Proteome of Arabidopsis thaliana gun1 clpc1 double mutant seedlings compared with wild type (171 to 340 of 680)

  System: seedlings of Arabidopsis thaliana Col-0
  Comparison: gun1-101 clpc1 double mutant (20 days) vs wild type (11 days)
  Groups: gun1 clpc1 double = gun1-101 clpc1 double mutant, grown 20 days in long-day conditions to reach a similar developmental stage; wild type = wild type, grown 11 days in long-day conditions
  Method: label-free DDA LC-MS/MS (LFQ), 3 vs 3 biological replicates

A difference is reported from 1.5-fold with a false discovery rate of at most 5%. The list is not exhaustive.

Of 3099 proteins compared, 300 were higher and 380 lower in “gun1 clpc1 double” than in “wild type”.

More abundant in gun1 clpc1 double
Gene	Accession	Protein	Fold change	Same direction in
CCaP1	Q9SXE9	Cytosolic calcium-binding protein 1	2.7x	3/3
At4g34290	AT4G34290	SWIB/MDM2 domain superfamily protein	2.7x	3/3
EXL1	Q9C6E4	Protein EXORDIUM-like 1	2.7x	3/3
AT3G28300.1	AT3G28300.1	Protein of unknown function (DUF677)	2.6x	3/3
At3g23450	AT3G23450	unknown protein	2.6x	3/3
RPN9B	Q8GYA6	26S proteasome non-ATPase regulatory subunit 13 homolog B	2.6x	2/2
GLUTRBP	Q9LU39	Glutamyl-tRNA reductase-binding protein, chloroplastic	2.6x	3/3
ASP2	P46645	Aspartate aminotransferase, cytoplasmic isozyme 1	2.6x	3/3
At2g45060	AT2G45060	Alanine-tRNA ligase	2.5x	3/3
RFNR1	Q9M0V6	Ferredoxin--NADP reductase, root isozyme 1, chloroplastic	2.5x	3/3
RH22	Q944S1	DEAD-box ATP-dependent RNA helicase 22	2.5x	3/3
LEC	Q9LJR2	Lectin-like protein LEC	2.5x	3/3
CYP97A3	Q93VK5	Protein LUTEIN DEFICIENT 5, chloroplastic	2.5x	3/3
AT5G57960.1	AT5G57960.1	GTP-binding protein, HflX	2.5x	3/3
PME44	Q9SMY7	Probable pectinesterase/pectinesterase inhibitor 44	2.5x	3/3
ALS	P17597	Acetolactate synthase, chloroplastic	2.4x	3/3
LTP2	Q9S7I3	Non-specific lipid-transfer protein 2	2.4x	3/3
GDH2	Q38946	Glutamate dehydrogenase 2	2.4x	3/3
RAP	Q8VZE7	RAP domain-containing protein, chloroplastic	2.4x	3/3
At5g46580	Q9LS25	Pentatricopeptide repeat-containing protein At5g46580, chloroplastic	2.4x	3/3
SSU2	Q9ZW84	3-isopropylmalate dehydratase small subunit 2	2.4x	3/3
AT5G06220	AT5G06220	LETM1-like protein	2.4x	3/3
GLT1	Q9LV03	Glutamate synthase 1 [NADH], chloroplastic	2.4x	3/3
PRMT11	Q9SU94	Protein arginine N-methyltransferase 1.1	2.4x	3/3
IPMS1	Q9LPR4	2-isopropylmalate synthase 1, chloroplastic	2.3x	3/3
NIT2	P32962	Nitrilase 2	2.3x	3/3
TIL	Q9FGT8	Temperature-induced lipocalin-1	2.3x	3/3
At3g51000	AT3G51000	alpha/beta-Hydrolases superfamily protein	2.3x	2/2
At2g18940	O64624	Pentatricopeptide repeat-containing protein At2g18940, chloroplastic	2.3x	3/3
RPL35B	O80626	Large ribosomal subunit protein uL29y	2.2x	2/2
AT4G12600	AT4G12600	Ribosomal protein L7Ae/L30e/S12e/Gadd45 family protein	2.2x	3/3
RPP1C	Q8LEQ0	Large ribosomal subunit protein P1y	2.2x	3/3
ISPG	F4K0E8	4-hydroxy-3-methylbut-2-en-1-yl diphosphate synthase (ferredoxin), chloroplastic	2.2x	3/3
At4g01037	A0MFS5	Protein WHAT'S THIS FACTOR 1 homolog, chloroplastic	2.2x	3/3
CP29A	Q43349	29 kDa ribonucleoprotein, chloroplastic	2.2x	3/3
HPD	P93836	4-hydroxyphenylpyruvate dioxygenase	2.2x	3/3
HOZ	Q8LDU1	Non-canonical heme oxygenase HOZ, chloroplastic	2.2x	3/3
P67	Q8GWE0	Pentatricopeptide repeat-containing protein At4g16390, chloroplastic	2.2x	3/3
DHS2	Q00218	Phospho-2-dehydro-3-deoxyheptonate aldolase 2, chloroplastic	2.1x	3/3
GSDA	Q94BU8	Guanosine deaminase	2.1x	3/3
SPMS	Q94BN2	Spermine synthase	2.1x	3/3
At3g53560	AT3G53560	Tetratricopeptide repeat (TPR)-like superfamily protein	2.1x	3/3
RIBA1	P47924	Bifunctional riboflavin biosynthesis protein RIBA 1, chloroplastic	2.1x	3/3
HSP90-5	Q9SIF2	Heat shock protein 90-5, chloroplastic	2.1x	3/3
AT5G13420.1	AT5G13420.1	Aldolase-type TIM barrel family protein	2.1x	3/3
APP1	F4JQH3	Aminopeptidase P1	2.1x	3/3
HSP70-3	O65719	Heat shock 70 kDa protein 3	2x	3/3
RHM2	Q9LPG6	Trifunctional UDP-glucose 4,6-dehydratase/UDP-4-keto-6-deoxy-D-glucose 3,5-epimerase/UDP-4-keto-L-rhamnose-reductase RHM2	2x	3/3
PKP2	Q9FLW9	Plastidial pyruvate kinase 2	2x	3/3
At3g24190	AT3G24190	Protein kinase superfamily protein	2x	3/3
PAA2	O81147	Proteasome subunit alpha type-6-B	2x	3/3
FKBP62	Q38931	Peptidyl-prolyl cis-trans isomerase FKBP62	2x	3/3
XTH24	P24806	Xyloglucan endotransglucosylase/hydrolase protein 24	2x	3/3
PREP1	Q9LJL3	Presequence protease 1, chloroplastic/mitochondrial	1.9x	3/3
PP2A1/PP2A2/PP2A5	Q07099	Serine/threonine-protein phosphatase PP2A-1 catalytic subunit	1.9x	3/3
MAP1B	Q9FV52	Methionine aminopeptidase 1B, chloroplastic	1.9x	3/3
AK1	Q9LYU8	Aspartokinase 1, chloroplastic	1.9x	3/3
MAM1	Q9FG67	Methylthioalkylmalate synthase 1, chloroplastic	1.9x	3/3
PAD2	O24616	Proteasome subunit alpha type-7-B	1.9x	3/3
AT5G11480.1	AT5G11480.1	P-loop containing nucleoside triphosphate hydrolases superfamily protein	1.9x	3/3
CXE5	Q9FX94	Probable carboxylesterase 5	1.9x	3/3
CPN20	O65282	20 kDa chaperonin, chloroplastic	1.9x	3/3
DELTA-OAT	Q9FNK4	Ornithine aminotransferase, mitochondrial	1.9x	3/3
NIFU1	Q93W77	NifU-like protein 1, chloroplastic	1.9x	3/3
PER70	Q9FMI7	Peroxidase 70	1.9x	3/3
At3g04650	AT3G04650	FAD/NAD(P)-binding oxidoreductase family protein	1.9x	3/3
PGM2	Q9M9K1	Probable 2,3-bisphosphoglycerate-independent phosphoglycerate mutase 2	1.9x	3/3
PTC52	Q8W496	Protochlorophyllide-dependent translocon component 52, chloroplastic	1.9x	3/3
HISN1A	Q9S762	ATP phosphoribosyltransferase 1, chloroplastic	1.8x	3/3
MEE40	Q9LFF1	Pentatricopeptide repeat-containing protein At3g53700, chloroplastic	1.8x	3/3
RPN3A	Q9LNU4	26S proteasome non-ATPase regulatory subunit 3 homolog A	1.8x	3/3
At2g26230	O04420	Uricase	1.8x	3/3
PBA1	Q8LD27	Proteasome subunit beta type-6	1.8x	3/3
ASA1	P32068	Anthranilate synthase alpha subunit 1, chloroplastic	1.8x	3/3
AT3G18860	AT3G18860	transducin family protein / WD-40 repeat family protein	1.8x	3/3
RPL30B	Q8VZ19	Large ribosomal subunit protein eL30y	1.8x	3/3
RPS14C	P42036	Small ribosomal subunit protein uS11x	1.8x	3/3
PDH-E1 ALPHA	O24457	Pyruvate dehydrogenase E1 component subunit alpha-3, chloroplastic	1.8x	3/3
GSL-OH	Q9SKK4	Probable 2-oxoacid dependent dioxygenase	1.8x	3/3
SPP	Q9FIH8	Stromal processing peptidase, chloroplastic	1.8x	3/3
HSP70-10	Q9LDZ0	Heat shock 70 kDa protein 10, mitochondrial	1.8x	3/3
RAF1.2	Q9SR19	Rubisco accumulation factor 1.2, chloroplastic	1.8x	3/3
At2g29340	F4IKM1	Tropinone reductase homolog At2g29340	1.8x	3/3
AT4G30720.1	AT4G30720.1	FAD/NAD(P)-binding oxidoreductase family protein	1.8x	3/3
CLPB3	Q9LF37	Chaperone protein ClpB3, chloroplastic	1.8x	3/3

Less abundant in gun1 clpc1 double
Gene	Accession	Protein name	Fold change	Same direction in
LHCA1	Q01667	Chlorophyll a-b binding protein 6, chloroplastic	4.2x	3/3
At5g66090	AT5G66090	unknown protein	4.1x	3/3
LHCA2	Q9SYW8	Photosystem I chlorophyll a/b-binding protein 2, chloroplastic	4.1x	3/3
At5g48790	AT5G48790	Domain of unknown function (DUF1995)	4.1x	3/3
AT1G52510	AT1G52510	alpha/beta-Hydrolases superfamily protein	4.1x	3/3
APXT	Q42593	L-ascorbate peroxidase T, chloroplastic	4x	3/3
ndhS	Q9T0A4	NAD(P)H-quinone oxidoreductase subunit S, chloroplastic	4x	3/3
At4g39970	Q680K2	Haloacid dehalogenase-like hydrolase domain-containing protein At4g39970	4x	3/3
At3g63540	P82658	Thylakoid lumenal 19 kDa protein, chloroplastic	4x	3/3
RBCS-1A	P10795	Ribulose bisphosphate carboxylase small subunit 1A, chloroplastic	3.9x	3/3
STR9	O48529	Rhodanese-like domain-containing protein 9, chloroplastic	3.9x	3/3
AT1G15820.1	AT1G15820.1	light harvesting complex photosystem II subunit 6	3.8x	3/3
PSB27-2	Q9ZVZ9	Photosystem II D1 precursor processing protein PSB27-H2, chloroplastic	3.8x	2/2
CRR41	Q9C685	Protein CHLORORESPIRATORY REDUCTION 41, chloroplastic	3.7x	3/3
ndhM	Q2V2S7	NAD(P)H-quinone oxidoreductase subunit M, chloroplastic	3.7x	3/3
GPX8	Q8LBU2	Probable glutathione peroxidase 8	3.7x	3/3
PSAE1	Q9S831	Photosystem I reaction center subunit IV A, chloroplastic	3.7x	3/3
ndhI	P56755	NAD(P)H-quinone oxidoreductase subunit I, chloroplastic	3.7x	3/3
RBCS-1B	P10796	Ribulose bisphosphate carboxylase small subunit 1B, chloroplastic	3.6x	3/3
TL20.3	Q8H1Q1	Thylakoid lumenal protein TL20.3, chloroplastic	3.6x	2/2
atpB	P19366	ATP synthase subunit beta, chloroplastic	3.5x	3/3
LHCA4	P27521	Chlorophyll a-b binding protein 4, chloroplastic	3.5x	3/3
PSB27-1	Q9LR64	Photosystem II repair protein PSB27-H1, chloroplastic	3.5x	3/3
CYP26-2	F4HTT6	Peptidyl-prolyl cis-trans isomerase CYP26-2, chloroplastic	3.5x	3/3
CFBP1	P25851	Fructose-1,6-bisphosphatase 1, chloroplastic	3.4x	3/3
PPD4	O49292	PsbP domain-containing protein 4, chloroplastic	3.4x	3/3
XK1	Q8L794	D-ribulose kinase	3.4x	3/3
PSBO1	P23321	Oxygen-evolving enhancer protein 1-1, chloroplastic	3.4x	3/3
At4g32260	AT4G32260	ATPase, F0 complex, subunit B/B, bacterial/chloroplast	3.4x	3/3
atpF	P56759	ATP synthase subunit b, chloroplastic	3.4x	3/3
TL29	P82281	Thylakoid lumenal 29 kDa protein, chloroplastic	3.3x	3/3
At4g02530	O22773	Thylakoid lumenal 16.5 kDa protein, chloroplastic	3.3x	3/3
CYP28	O65220	Peptidyl-prolyl cis-trans isomerase CYP28, chloroplastic	3.3x	3/3
atpE	P09468	ATP synthase epsilon chain, chloroplastic	3.3x	3/3
At2g29290	Q9ZW13	Tropinone reductase homolog At2g29290	3.2x	3/3
ATPC1	Q01908	ATP synthase gamma chain 1, chloroplastic	3.2x	3/3
atpA	P56757	ATP synthase subunit alpha, chloroplastic	3.2x	3/3
PSBQ1	Q9XFT3	Oxygen-evolving enhancer protein 3-1, chloroplastic	3.2x	3/3
ATPD	Q9SSS9	ATP synthase subunit delta, chloroplastic	3.2x	3/3
PAB	Q94JY0	Protein IN CHLOROPLAST ATPASE BIOGENESIS, chloroplastic	3.2x	3/3
atpI	P56758	ATP synthase subunit a, chloroplastic	3.2x	3/3
RKL1	Q9LP77	Probable inactive receptor kinase At1g48480	3.1x	3/3
SDR/SAG13	Q9ZW19	Tropinone reductase homolog At2g29360	3.1x	3/3
ndhN	Q9LVM2	NAD(P)H-quinone oxidoreductase subunit N, chloroplastic	3.1x	3/3
RCCR	Q8LDU4	Red chlorophyll catabolite reductase, chloroplastic	3.1x	3/3
ndhO	Q9S829	NAD(P)H-quinone oxidoreductase subunit O, chloroplastic	3.1x	2/2
DEGP1	O22609	Protease Do-like 1, chloroplastic	3.1x	3/3
At4g33500	Q93V88	Probable protein phosphatase 2C 62	3.1x	3/3
At4g10300	AT4G10300	RmlC-like cupins superfamily protein	3.1x	3/3
PSBO2	Q9S841	Oxygen-evolving enhancer protein 1-2, chloroplastic	3x	3/3
petC	Q9ZR03	Cytochrome b6-f complex iron-sulfur subunit, chloroplastic	3x	3/3
EGY1	Q949Y5	Probable zinc metalloprotease EGY1, chloroplastic	3x	3/3
ndhH	P56753	NAD(P)H-quinone oxidoreductase subunit H, chloroplastic	3x	3/3
U2AF35B	Q9FMY5	Splicing factor U2af small subunit B	2.9x	3/3
CAS	Q9FN48	Calcium sensing receptor, chloroplastic	2.9x	3/3
LTO1	Q8L540	Thiol-disulfide oxidoreductase LTO1	2.9x	2/2
At1g49750	AT1G49750	Leucine-rich repeat (LRR) family protein	2.9x	3/3
At1g54500	AT1G54500	Rubredoxin-like superfamily protein	2.8x	3/3
KEA1	Q9ZTZ7	K(+) efflux antiporter 1, chloroplastic	2.8x	3/3
AT3G61870	AT3G61870	unknown protein	2.8x	3/3
LHCB5	Q9XF89	Chlorophyll a-b binding protein CP26, chloroplastic	2.8x	3/3
At3g55800	P46283	Sedoheptulose-1,7-bisphosphatase, chloroplastic	2.8x	3/3
PGDH3	Q9LT69	D-3-phosphoglycerate dehydrogenase 3, chloroplastic	2.8x	3/3
AT5G48220	AT5G48220	Aldolase-type TIM barrel family protein	2.8x	3/3
At2g45180	AT2G45180	Bifunctional inhibitor/lipid-transfer protein/seed storage 2S albumin superfamily protein	2.8x	3/3
PAP9	Q9M2P7	Probable plastid-lipid-associated protein 9, chloroplastic	2.8x	3/3
petD	P56774	Cytochrome b6-f complex subunit 4	2.8x	3/3
RTNLB5	O82352	Reticulon-like protein B5	2.8x	3/3
FBA5	O65581	Fructose-bisphosphate aldolase 5, cytosolic	2.8x	3/3
PNSB1	Q9S9N6	Photosynthetic NDH subunit of subcomplex B 1, chloroplastic	2.8x	3/3
petB	P56773	Cytochrome b6	2.8x	3/3
At3g47070	AT3G47070	LOCATED IN: thylakoid, chloroplast thylakoid membrane, chloroplast, chloroplast envelope	2.8x	3/3
At1g32160	AT1G32160	Protein of unknown function (DUF760)	2.8x	3/3
AT5G38520	AT5G38520	alpha/beta-Hydrolases superfamily protein	2.7x	3/3
PSAE2	Q9S714	Photosystem I reaction center subunit IV B, chloroplastic	2.7x	3/3
MPH1	Q9FL44	Protein MAINTENANCE OF PSII UNDER HIGH LIGHT 1	2.7x	3/3
ABCB28	Q8LPQ6	ABC transporter B family member 28	2.7x	3/3
AT2G44210	AT2G44210	Protein of Unknown Function (DUF239)	2.7x	2/2
MBF1A/MBF1B	Q9SJI8	Multiprotein-bridging factor 1a	2.7x	3/3
At5g47840	Q9FIJ7	Adenylate kinase 2, chloroplastic	2.7x	3/3
CAD7	Q02971	Cinnamyl alcohol dehydrogenase 7	2.6x	3/3
LOX2	P38418	Lipoxygenase 2, chloroplastic	2.6x	3/3
At2g44920	O22160	Thylakoid lumenal 15 kDa protein 1, chloroplastic	2.6x	3/3
LPA3	Q8H0W0	Protein LPA3	2.6x	3/3
GPX1	P52032	Phospholipid hydroperoxide glutathione peroxidase 1, chloroplastic	2.6x	3/3